Tyrosine-protein kinase receptor UFO (Axl), Mus musculus

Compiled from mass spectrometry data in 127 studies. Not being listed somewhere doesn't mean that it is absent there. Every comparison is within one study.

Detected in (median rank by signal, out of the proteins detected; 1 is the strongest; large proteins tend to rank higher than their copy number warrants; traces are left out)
* bronchoalveolar lavage fluid  no. 320 of 1100 (1 study)
* KP-1 cells  no. 640 of 3600 (1 study)
* ascites  no. 430 of 1500 (2 studies, 350 to 510)
* urine  no. 300 of 610 (4 studies, 190 to 970)
* KPK cells  no. 750 of 3700 (1 study)
* thoracic aorta  no. 1400 of 7900 (1 study)
* liver-recruited macrophages  no. 1100 of 4600 (1 study)
* pulmonary artery smooth muscle cells  no. 810 of 2200 (1 study)
* blood plasma  no. 640 of 1200 (4 studies, 220 to 1000)
* splenic red pulp macrophages  no. 1500 of 6400 (1 study)
* podocytes  no. 1800 of 7400 (1 study)
* NCU10K cells  no. 1400 of 3600 (1 study)
* CLU177 cells  no. 1500 of 4100 (1 study)
* muscle stem cells  no. 1900 of 6900 (1 study)
* cerebrospinal fluid  no. 1100 of 1900 (3 studies, 900 to 1300)
* spinal cord macrophages  no. 2200 of 8400 (1 study)
* ML-1 cells  no. 2100 of 7000 (1 study)
* aorta  no. 1600 of 4000 (2 studies, 1300 to 2000)
* dorsal root ganglion macrophages  no. 1100 of 1900 (1 study)
* TtT/GF cells  no. 1200 of 2000 (1 study)
* pericytes  no. 2000 of 5000 (1 study)
* E0771 cells  no. 2200 of 6000 (1 study)
* primary myoblasts  no. 1900 of 4100 (1 study)
* iKras PDAC cells  no. 2100 of 5100 (1 study)
* NIH-3T3 cells  no. 2400 of 6200 (4 studies, 1600 to 3700)
* MEF cells  no. 2200 of 5100 (1 study)
* fibroblasts  no. 2900 of 7900 (1 study)
* fetal liver HSPCs  no. 2000 of 3800 (1 study)
* lymph node fibroblastic reticular cells  no. 1800 of 2800 (1 study)
* embryonic fibroblasts  no. 2800 of 6700 (15 studies, middle half 2600 to 3100)
* tenocytes  no. 2800 of 6200 (1 study)
* pancreatic cancer cells  no. 3000 of 7100 (1 study)
* AML12 cells  no. 2300 of 4100 (3 studies, 1500 to 2400)
* kidney glomerulus  no. 3400 of 8800 (1 study)
* lung adenocarcinoma cells  no. 2700 of 5500 (1 study)
* C2C12 cells  no. 2900 of 6100 (2 studies, 1900 to 3900)
* glomeruli  no. 3700 of 9700 (1 study)
* granulosa cells  no. 2200 of 3200 (1 study)
* spleen  no. 3600 of 8200 (6 studies, 2000 to 4500)
* microglia  no. 3500 of 7400 (1 study)
* visceral adipose tissue  no. 3800 of 8700 (1 study)
* hepatoma cells  no. 3800 of 8600 (1 study)
* CD8+ T cells  no. 3600 of 7700 (1 study)
* colon epithelial cells  no. 2900 of 4700 (1 study)
* jejunum  no. 3700 of 7600 (2 studies, 3100 to 4400)
* subcutaneous adipose tissue  no. 4100 of 8700 (1 study)
* GT1-7 cells  no. 2800 of 4200 (1 study)
* alveolar macrophages  no. 2800 of 4000 (1 study)
* sciatic nerve  no. 3600 of 6700 (2 studies, 2500 to 4700)
* glomerulus  no. 3700 of 6300 (3 studies, 3000 to 5800)
* small cell lung cancer cells  no. 3600 of 5700 (1 study)
* Hepa 1-6 cells  no. 3900 of 6100 (2 studies, 3000 to 4700)
* bone marrow  no. 4400 of 7600 (2 studies, 4200 to 4600)
* subcutaneous white adipose tissue  no. 4200 of 6900 (2 studies, 3700 to 4700)
* testis  no. 4800 of 8900 (2 studies, 4200 to 5400)
* bone marrow-derived macrophages  no. 4700 of 8000 (2 studies, 4700 to 4800)
* LM3 cells  no. 4000 of 5800 (1 study)
* lung  no. 5000 of 8800 (4 studies, 3700 to 5600)
* paw skin  no. 4400 of 6900 (2 studies, 4400 to 4500)
* liver  no. 4800 of 7400 (7 studies, 1500 to 6500)
* B cells  no. 4900 of 7500 (1 study)
* brown adipose tissue  no. 5100 of 7900 (1 study)
* retina  no. 5100 of 7300 (1 study)
* kidney  no. 6100 of 9400 (2 studies, 5600 to 6600)
* brain  no. 6800 of 11000 (1 study)

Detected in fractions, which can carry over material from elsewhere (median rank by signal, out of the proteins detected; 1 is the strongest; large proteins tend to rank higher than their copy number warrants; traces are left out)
* pancreatic cancer cells, cell surface  no. 31 of 590 (1 study)
* 8661 pancreatic cancer cells, culture medium  no. 74 of 2600 (1 study)
* 9091 pancreatic cancer cells, culture medium  no. 120 of 2700 (1 study)
* pancreatic cancer cells, culture medium  no. 350 of 2800 (1 study)
* spleen, integral membranes  no. 350 of 2200 (1 study)
* E0771 LM2 cells, plasma membrane  no. 450 of 3300 (1 study)
* iKras PDAC cells, RNA-bound proteins (OOPS interface)  no. 530 of 2200 (1 study)

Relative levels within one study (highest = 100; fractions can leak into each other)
* spleen 100, bone marrow 36, stomach 29, small intestine 28, down to gonadal adipose tissue 18
* sciatic nerve 100, paw skin 34, dorsal root ganglion 24
* fractions of 4T1 cells: small extracellular vesicles 100, motile vesicles 51, blebbisomes 35, large extracellular vesicles 12, down to 2800 g pellet 7

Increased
* B cells purified from lymph nodes of adult C57BL/6 mice; anti-IgM + anti-CD40 (40 h) vs naive: quantified only in IgM + CD40 (n=3)
* blood plasma of C57BL/6 (Black) mice; 12 days after Trypanosoma brucei brucei infection vs before infection, in control Black mice: 5.5-fold (n=3)
* blood plasma of haptoglobin-knockout mice; 12 days after Trypanosoma brucei brucei infection vs before infection, in haptoglobin-knockout mice: 2.6-fold (n=3)
* conditioned serum-free medium of differentiated C2C12 myotubes; insulin (10 nM, 6 h) vs untreated: 3-fold (n=5)
* cultured early preimplantation embryos of mice; cycloheximide (12 h) vs untreated (12 h): 5.4-fold (n=2)
* kidney of male mice; ischemia-reperfusion injury vs sham, both on control diet: 2.1-fold (n=3)
* liver of male C57BL/6 mice; CCl4 vs olive oil control: 1.5-fold (n=3)
* distant normal liver tissue of mice with hepatocellular carcinoma; HCC recurrence vs no recurrence: 2.1-fold (n=7)
* mouse MBEC4 brain microvascular endothelial cells; low arginine vs normal arginine medium, both with DMSO: 1.7-fold (n=3)
* mouse MBEC4 brain microvascular endothelial cells; low arginine vs normal arginine medium, both with GCN2iB: 1.8-fold (n=3)
* mouse embryonic fibroblast (MEF) cells; osmotic stress (sucrose 450 mosm/L, 24 h) vs control medium, both mock transfected: 1.7-fold (n=5)

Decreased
* mouse 661W photoreceptor-derived cells; 50 uM H2O2 for 12 h vs untreated: 1.3-fold (n=3)
* secreted proteins in concentrated culture supernatant of mouse 9091 pancreatic cancer cells; trametinib plus nintedanib (3 days) vs untreated: 7.5-fold (n=3)
* secreted proteins in concentrated culture supernatant of mouse 9091 pancreatic cancer cells; trametinib plus nintedanib (7 days) vs untreated: 9.6-fold (n=3)
* splenic CD23+ B cells from mice, purified and stimulated in vitro; TLR9 ligand added vs none, in wild-type B cells stimulated with anti-IgM and anti-CD40: 3.1-fold (n=4)
* splenic CD23+ B cells from mice, purified and stimulated in vitro; TLR9 ligand added vs none, in Rock1 knockout B cells stimulated with anti-IgM and anti-CD40: 4.2-fold (n=4)
* decellularized extracellular matrix of colon from mice; DSS colitis day 80 vs healthy: 1.9-fold (n=5)
* cultured dorsal root ganglion explants of adult wild-type mice; oxaliplatin (50 uM, 48 h) vs vehicle: 2.3-fold (n=4)
* cultured dorsal root ganglion explants of adult wild-type mice; oxaliplatin (25 uM, 48 h) vs vehicle: 2.2-fold (n=4)
* mouse embryonic fibroblasts and early iPSC colonies during reprogramming with Yamanaka factors; day 3 vs day 0 of reprogramming, wild-type: 4.5-fold (n=3)
* mouse embryonic fibroblasts and early iPSC colonies during reprogramming with Yamanaka factors; day 3 vs day 0 of reprogramming, CYLD-deficient: 3.4-fold (n=3)
* mouse embryonic fibroblasts with non-phosphorylatable eIF2α (S51A, A/A); 200 nM halofuginone (5 h) vs untreated, in eIF2α A/A cells: 1.4-fold (n=2)
* medium conditioned for 24 h by gonadal white adipose tissue adipocytes from high-fat-diet-fed mice; medium from Atg7 knockout adipocytes vs medium from wild type adipocytes, both on high-fat diet: 5-fold (n=4)
* kidney of C57BL/6J mice; 4 weeks vs 1 week of age: 2.4-fold (n=10)
* mouse kidney medullary (KM) cells; ethanol vs untreated, in wild-type cells: 2.4-fold (n=3)
* mouse kidney medullary (KM) cells; ethanol vs untreated, in Bbs4 knockout cells: quantified only in Bbs4 KO untreated (n=3)
* mouse MH22a hepatoma cells; tirapazamine-resistant subline (kept in 5 µM tirapazamine) vs parental line: 1.4-fold (n=3)
* conditioned medium of cultured pancreatic cancer cells derived from KPCP mouse tumors; BB94 vs DMSO: 14-fold (n=3)
* primary myoblasts isolated from mouse gastrocnemius muscle and expanded in culture; ERK inhibitor (24 h) vs DMSO: 3-fold (n=3)
* superior mesenteric artery of 14-week-old mice; smooth muscle-specific LRP1 knockout vs wild type: quantified only in wild type (n=4)
* 24 h urine collections from adult LRP2(fl/fl);apoE-Cre mice; proximal tubule megalin deletion vs Cre-negative control, before cardiac arrest and CPR: 3.1-fold (n=2)

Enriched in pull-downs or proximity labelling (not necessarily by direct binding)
* anti-CHD1 pull-downs of crosslinked chromatin from mouse prostate adenocarcinoma epithelial cells vs anti-IgG pull-downs of crosslinked chromatin from mouse prostate adenocarcinoma epithelial cells; CHD1 antibody pull-down vs IgG control pull-down: quantified only in CHD1 RIME (n=2)

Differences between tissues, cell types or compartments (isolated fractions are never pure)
* extracellular vesicles from mouse 4T1 breast cancer cells; MoVes vs small EVs: 1.7-fold lower (n=3)
* extracellular vesicles from mouse 4T1 breast cancer cells; MoVes vs large EVs: 3.7-fold higher (n=3)
* Mus musculus nuclear extract; lung vs liver, ZT10: 4.7-fold lower (n=3)

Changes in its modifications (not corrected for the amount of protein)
* Y475 phosphotyrosine (Q00993): mouse NMuMG mammary epithelial cells stably expressing the indicated construct; Fgfr2 lacking exon 18 vs full-length Fgfr2: 1.6-fold lower (n=3)
* Y696 phosphorylation (Q00993): mouse NMuMG mammary epithelial cells stably expressing the indicated construct; full-length Fgfr2 overexpression vs GFP: 2.6-fold higher (n=4)
* Y696 phosphotyrosine (Q00993): mouse NMuMG mammary epithelial cells stably expressing the indicated construct; Fgfr2 lacking exon 18 vs full-length Fgfr2: 1.6-fold lower (n=3)
* Y697 phosphorylation (Q00993): mouse NMuMG mammary epithelial cells stably expressing the indicated construct; full-length Fgfr2 overexpression vs GFP: 2.6-fold higher (n=4)
* Y697 phosphotyrosine (Q00993): mouse NMuMG mammary epithelial cells stably expressing the indicated construct; Fgfr2 lacking exon 18 vs full-length Fgfr2: 1.6-fold lower (n=3)
* Y815 phosphorylation (Q00993): mouse NMuMG mammary epithelial cells stably expressing the indicated construct; full-length Fgfr2 overexpression vs GFP: quantified only in Fgfr2-FL (n=4)
* Y815 phosphorylation (Q00993): mouse NMuMG mammary epithelial cells stably expressing the indicated construct; Fgfr2 lacking exon 18 overexpression vs GFP: quantified only in Fgfr2-dE18 (n=4)
* Y860 phosphorylation (Q00993): mouse NMuMG mammary epithelial cells stably expressing the indicated construct; full-length Fgfr2 overexpression vs GFP: 1.6-fold higher (n=4)
* Y860 phosphorylation (Q00993): mouse NMuMG mammary epithelial cells stably expressing the indicated construct; Fgfr2 lacking exon 18 overexpression vs GFP: 1.9-fold higher (n=4)